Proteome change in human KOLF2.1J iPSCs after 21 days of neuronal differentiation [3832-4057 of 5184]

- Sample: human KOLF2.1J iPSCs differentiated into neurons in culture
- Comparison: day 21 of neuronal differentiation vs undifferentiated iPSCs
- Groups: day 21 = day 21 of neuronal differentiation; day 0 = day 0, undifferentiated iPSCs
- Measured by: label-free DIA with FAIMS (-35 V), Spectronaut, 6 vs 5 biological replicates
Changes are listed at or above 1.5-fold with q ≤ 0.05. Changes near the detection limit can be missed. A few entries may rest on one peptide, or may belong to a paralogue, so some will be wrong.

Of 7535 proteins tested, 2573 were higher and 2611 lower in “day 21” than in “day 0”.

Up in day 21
- ZFYVE19 [Q96K21] | 2.2-fold, 6/6 agree
- NME3 [Q13232] | 2.2-fold, 6/6 agree
- STK38 [Q15208] | 2.2-fold, 6/6 agree
- SARAF [Q96BY9] | 2.2-fold, 6/6 agree
- GABARAP [O95166] | 2.2-fold, 5/5 agree
- FAM8A1 [Q9UBU6] | 2.2-fold, 6/6 agree
- SBK1 [Q52WX2] | 2.2-fold, 6/6 agree
- BRI3 [O95415] | 2.2-fold, 6/6 agree
- CPNE1 [Q99829] | 2.2-fold, 6/6 agree
- B3GALT6 [Q96L58] | 2.2-fold, 6/6 agree
- BCR [P11274] | 2.2-fold, 6/6 agree
- NDUFA9 [Q16795] | 2.2-fold, 6/6 agree
- AP2B1 [P63010] | 2.2-fold, 6/6 agree
- ARL6 [Q9H0F7] | 2.2-fold, 6/6 agree
- MYH4 [Q9Y623] | 2.2-fold, 4/4 agree
- AKAP10 [O43572] | 2.2-fold, 6/6 agree
- TDG [Q13569] | 2.2-fold, 6/6 agree
- USP47 [Q96K76] | 2.2-fold, 6/6 agree
- ELAC1 [Q9H777] | 2.2-fold, 6/6 agree
- MAPRE1 [Q15691] | 2.2-fold, 6/6 agree
- GON4L [Q3T8J9] | 2.2-fold, 6/6 agree
- SERPINB1 [P30740] | 2.2-fold, 6/6 agree
- ME2 [P23368] | 2.2-fold, 6/6 agree
- RC3H2 [Q9HBD1] | 2.2-fold, 5/5 agree
- DDA1 [Q9BW61] | 2.2-fold, 2/2 agree
- SPTBN1 [Q01082] | 2.2-fold, 6/6 agree
- ACOX3 [O15254] | 2.2-fold, 6/6 agree
- SEC13 [P55735] | 2.2-fold, 6/6 agree
- ATP5MF [P56134] | 2.2-fold, 6/6 agree
- CDKL5 [O76039] | 2.2-fold, 6/6 agree
- GPAA1 [O43292] | 2.2-fold, 6/6 agree
- TBCB [Q99426] | 2.2-fold, 6/6 agree
- NPEPPS [P55786] | 2.2-fold, 6/6 agree
- UBL3 [O95164] | 2.2-fold, 6/6 agree
- FBXO2 [Q9UK22] | 2.2-fold, 6/6 agree
- BAZ1A [Q9NRL2] | 2.2-fold, 5/6 agree
- RAB23 [Q9ULC3] | 2.2-fold, 6/6 agree
- GLOD4 [Q9HC38] | 2.2-fold, 6/6 agree
- VPS28 [Q9UK41] | 2.2-fold, 6/6 agree
- PREP [P48147] | 2.2-fold, 6/6 agree
- RDH13 [Q8NBN7] | 2.2-fold, 6/6 agree
- IARS2 [Q9NSE4] | 2.2-fold, 6/6 agree
- ARFGEF2 [Q9Y6D5] | 2.2-fold, 6/6 agree
- BACC1 [Q8IXM2] | 2.2-fold, 6/6 agree
- LGALS8 [O00214] | 2.2-fold, 6/6 agree
- SSH1 [Q8WYL5] | 2.1-fold, 6/6 agree
- CDR2L [Q86X02] | 2.1-fold, 6/6 agree
- ERLEC1 [Q96DZ1] | 2.1-fold, 6/6 agree
- ACADSB [P45954] | 2.1-fold, 6/6 agree
- GOLGA3 [Q08378] | 2.1-fold, 6/6 agree
- EPN2 [O95208] | 2.1-fold, 6/6 agree
- C5orf24 [Q7Z6I8] | 2.1-fold, 6/6 agree
- SLC27A1 [Q6PCB7] | 2.1-fold, 6/6 agree
- PRIM1 [F8VNY2] | 2.1-fold, 5/5 agree
- TTC13 [Q8NBP0] | 2.1-fold, 6/6 agree
- NSD3 [Q9BZ95] | 2.1-fold, 6/6 agree
- PITHD1 [Q9GZP4] | 2.1-fold, 6/6 agree
- MAPK1 [P28482] | 2.1-fold, 6/6 agree
- PAK1 [Q13153] | 2.1-fold, 6/6 agree
- ACSL4 [O60488] | 2.1-fold, 6/6 agree
- EEIG2 [Q5T8I3] | 2.1-fold, 5/5 agree
- PPP2R5D [Q14738] | 2.1-fold, 6/6 agree
- ME1 [P48163] | 2.1-fold, 6/6 agree
- PPP2R5E [Q16537] | 2.1-fold, 6/6 agree
- SELL [P14151] | 2.1-fold, 6/6 agree
- RABGEF1 [Q9UJ41] | 2.1-fold, 6/6 agree
- ELFN1 [P0C7U0] | 2.1-fold, 6/6 agree
- ARL2BP [Q9Y2Y0] | 2.1-fold, 6/6 agree
- FAM107B [Q9H098] | 2.1-fold, 6/6 agree
- GIT1 [A0A0C4DGN6] | 2.1-fold, 6/6 agree
- INSR [P06213] | 2.1-fold, 6/6 agree
- ATL2 [B5MCN0] | 2.1-fold, 6/6 agree
- VPS25 [Q9BRG1] | 2.1-fold, 6/6 agree
- LCORL [Q8N3X6] | 2.1-fold, 6/6 agree
- C7orf25 [Q9BPX7] | 2.1-fold, 6/6 agree
- PFDN2 [Q9UHV9] | 2.1-fold, 6/6 agree
- RELA [Q04206] | 2.1-fold, 6/6 agree
- KDM5A [P29375] | 2.1-fold, 5/6 agree
- CHML [P26374] | 2.1-fold, 6/6 agree
- SNX12 [Q9UMY4] | 2.1-fold, 6/6 agree
- ACTG1 [P63261] | 2.1-fold, 6/6 agree
- BPHL [Q86WA6] | 2.1-fold, 6/6 agree
- ZSWIM8 [A7E2V4] | 2.1-fold, 6/6 agree
- PPP2CB [P62714] | 2.1-fold, 6/6 agree
- FIS1 [Q9Y3D6] | 2.1-fold, 6/6 agree
- EXOG [Q9Y2C4] | 2.1-fold, 6/6 agree
- PPP1R9A [Q9ULJ8] | 2.1-fold, 6/6 agree
- ENPP4 [Q9Y6X5] | 2.1-fold, 6/6 agree
- GDI2 [P50395] | 2.1-fold, 6/6 agree
- COMMD9 [Q9P000] | 2.1-fold, 5/6 agree
- HNRNPUL2 [Q1KMD3] | 2.1-fold, 6/6 agree
- DOCK4 [Q8N1I0] | 2.1-fold, 6/6 agree
- ACTR3 [P61158] | 2.1-fold, 6/6 agree
- DGAT1 [O75907] | 2.1-fold, 6/6 agree
- NLGN3 [Q9NZ94] | 2.1-fold, 6/6 agree
- PHAF1 [Q9BSU1] | 2.1-fold, 6/6 agree
- SCAMP3 [O14828] | 2.1-fold, 6/6 agree
- TMEM43 [Q9BTV4] | 2.1-fold, 6/6 agree
- PI4K2B [Q8TCG2] | 2.1-fold, 6/6 agree
- GXYLT1 [Q4G148] | 2.1-fold, 3/3 agree
- ARF4 [P18085] | 2.1-fold, 6/6 agree
- COX5A [P20674] | 2.1-fold, 6/6 agree
- CELSR2 [Q9HCU4] | 2.1-fold, 6/6 agree
- CLPP [Q16740] | 2.1-fold, 6/6 agree
- PAFAH1B2 [P68402] | 2.1-fold, 6/6 agree
- ATP5PD [O75947] | 2.1-fold, 6/6 agree
- RNF123 [Q5XPI4] | 2.1-fold, 6/6 agree
- PPM1F [P49593] | 2.1-fold, 6/6 agree
- BCORL1 [Q5H9F3] | 2.1-fold, 6/6 agree
- PPP1R37 [O75864] | 2.1-fold, 6/6 agree
- PTPRG [P23470] | 2.1-fold, 6/6 agree
- PFKFB4 [Q16877] | 2.1-fold, 6/6 agree
- CKAP4 [Q07065] | 2.1-fold, 6/6 agree

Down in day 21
- AQR [O60306] | 2.1-fold, 6/6 agree
- CLP1 [Q92989] | 2.1-fold, 6/6 agree
- PDCD4 [Q53EL6] | 2.1-fold, 6/6 agree
- ARMCX2 [Q7L311] | 2.1-fold, 6/6 agree
- PLA2G6 [O60733] | 2-fold, 6/6 agree
- SLC31A1 [O15431] | 2-fold, 5/5 agree
- PA2G4 [Q9UQ80] | 2-fold, 6/6 agree
- AGO2 [Q9UKV8] | 2-fold, 6/6 agree
- CACTIN [Q8WUQ7] | 2-fold, 6/6 agree
- KANSL2 [Q9H9L4] | 2-fold, 6/6 agree
- DAB1 [O75553] | 2-fold, 2/2 agree
- ASTE1 [Q2TB18] | 2-fold, 4/4 agree
- BTAF1 [O14981] | 2-fold, 6/6 agree
- CWC15 [Q9P013] | 2-fold, 6/6 agree
- FLVCR1 [Q9Y5Y0] | 2-fold, 6/6 agree
- FASTKD1 [Q53R41] | 2-fold, 6/6 agree
- TTI2 [Q6NXR4] | 2-fold, 6/6 agree
- MED16 [Q9Y2X0] | 2-fold, 6/6 agree
- PIGU [Q9H490] | 2-fold, 6/6 agree
- WIZ [M0QXA7] | 2-fold, 6/6 agree
- HEATR3 [Q7Z4Q2] | 2-fold, 6/6 agree
- EIF4B [P23588] | 2-fold, 6/6 agree
- SMC6 [Q96SB8] | 2-fold, 6/6 agree
- SRSF11 [Q05519] | 2-fold, 6/6 agree
- PHGDH [O43175] | 2-fold, 6/6 agree
- TRAF2 [Q12933] | 2-fold, 6/6 agree
- HELZ [P42694] | 2-fold, 6/6 agree
- UCHL3 [P15374] | 2-fold, 6/6 agree
- DROSHA [Q9NRR4] | 2-fold, 6/6 agree
- PTGR2 [Q8N8N7] | 2-fold, 6/6 agree
- LRWD1 [Q9UFC0] | 2-fold, 6/6 agree
- KDM4A [O75164] | 2-fold, 6/6 agree
- ZNF35 [P13682] | 2-fold, 2/2 agree
- USE1 [Q9NZ43] | 2-fold, 5/5 agree
- RBM25 [P49756] | 2-fold, 6/6 agree
- DDX3X [A0A0D9SF53] | 2-fold, 6/6 agree
- SF3B3 [Q15393] | 2-fold, 6/6 agree
- KCTD7 [Q96MP8] | 2-fold, 5/5 agree
- GEMIN5 [Q8TEQ6] | 2-fold, 6/6 agree
- PRPF38A [Q8NAV1] | 2-fold, 6/6 agree
- KIAA2013 [Q8IYS2] | 2-fold, 6/6 agree
- BTBD2 [Q9BX70] | 2-fold, 6/6 agree
- COMMD6 [Q7Z4G1] | 2-fold, 4/4 agree
- NUS1 [Q96E22] | 2-fold, 6/6 agree
- USP42 [Q9H9J4] | 2-fold, 6/6 agree
- VIRMA [Q69YN4] | 2-fold, 6/6 agree
- SORL1 [Q92673] | 2-fold, 4/4 agree
- INTS4 [Q96HW7] | 2-fold, 6/6 agree
- PSMB6 [P28072] | 2-fold, 6/6 agree
- NDOR1 [Q9UHB4] | 2-fold, 6/6 agree
- CDK8 [P49336] | 2-fold, 6/6 agree
- TRMT1L [Q7Z2T5] | 2-fold, 6/6 agree
- UMPS [P11172] | 2-fold, 6/6 agree
- TTC1 [Q99614] | 2-fold, 6/6 agree
- YTHDF3 [Q7Z739] | 2-fold, 6/6 agree
- RPL9 [P32969] | 2-fold, 6/6 agree
- MAD1L1 [Q9Y6D9] | 2-fold, 6/6 agree
- ANO6 [Q4KMQ2] | 2-fold, 6/6 agree
- L3MBTL3 [Q96JM7] | 2-fold, 6/6 agree
- MSH3 [P20585] | 2-fold, 6/6 agree
- GOLM1 [Q8NBJ4] | 2-fold, 6/6 agree
- PTK2 [Q05397] | 2-fold, 6/6 agree
- TDRD3 [Q9H7E2] | 2-fold, 6/6 agree
- CPNE2 [Q96FN4] | 2-fold, 6/6 agree
- NUDT9 [Q9BW91] | 2-fold, 6/6 agree
- ARFGAP3 [Q9NP61] | 2-fold, 6/6 agree
- EIF5B [O60841] | 2-fold, 6/6 agree
- MPHOSPH8 [Q99549] | 2-fold, 5/6 agree
- MTHFD2 [P13995] | 2-fold, 6/6 agree
- ZUP1 [Q96AP4] | 2-fold, 6/6 agree
- GTF3C2 [Q8WUA4] | 2-fold, 6/6 agree
- ALDOC [P09972] | 2-fold, 6/6 agree
- COPE [O14579] | 2-fold, 6/6 agree
- SPINT2 [O43291] | 2-fold, 6/6 agree
- CCDC43 [Q96MW1] | 2-fold, 3/3 agree
- UBAP2L [F8W726] | 2-fold, 6/6 agree
- RACK1 [P63244] | 2-fold, 6/6 agree
- SF3B1 [O75533] | 2-fold, 6/6 agree
- PKP4 [Q99569] | 2-fold, 6/6 agree
- SMG6 [Q86US8] | 2-fold, 6/6 agree
- MKI67 [P46013] | 2-fold, 6/6 agree
- TRNAU1AP [Q9NX07] | 2-fold, 6/6 agree
- BRAP [Q7Z569] | 2-fold, 6/6 agree
- RBM3 [P98179] | 2-fold, 6/6 agree
- ANP32A [P39687] | 2-fold, 6/6 agree
- TRPT1 [Q86TN4] | 2-fold, 6/6 agree
- APRT [P07741] | 2-fold, 6/6 agree
- SETD3 [Q86TU7] | 2-fold, 6/6 agree
- XRCC6 [P12956] | 2-fold, 6/6 agree
- PGM2 [Q96G03] | 2-fold, 6/6 agree
- TSKU [Q8WUA8] | 2-fold, 4/5 agree
- ACTR6 [Q9GZN1] | 2-fold, 6/6 agree
- DKC1 [O60832] | 2-fold, 6/6 agree
- NQO2 [P16083] | 2-fold, 6/6 agree
- TOP3B [O95985] | 2-fold, 6/6 agree
- CPVL [Q9H3G5] | 2-fold, 6/6 agree
- PIP4K2C [Q8TBX8] | 2-fold, 6/6 agree
- LAS1L [Q9Y4W2] | 2-fold, 6/6 agree
- HEATR6 [Q6AI08] | 2-fold, 6/6 agree
- PTPRK [E9PGC5] | 2-fold, 6/6 agree
- XIAP [P98170] | 2-fold, 6/6 agree
- PEX1 [O43933] | 2-fold, 6/6 agree
- H1-3 [P16402] | 2-fold, 6/6 agree
- MTG2 [Q9H4K7] | 2-fold, 6/6 agree
- NOL9 [Q5SY16] | 2-fold, 6/6 agree
- SMAP [O00193] | 2-fold, 6/6 agree
- AGPAT2 [O15120] | 2-fold, 4/4 agree
- MORC3 [Q14149] | 2-fold, 3/3 agree
- C3orf38 [Q5JPI3] | 2-fold, 6/6 agree
- ZCCHC10 [Q8TBK6] | 2-fold, 6/6 agree
- PLOD1 [Q02809] | 2-fold, 6/6 agree
- CARD11 [Q9BXL7] | 1.9-fold, 3/3 agree
- GIPC1 [O14908] | 1.9-fold, 6/6 agree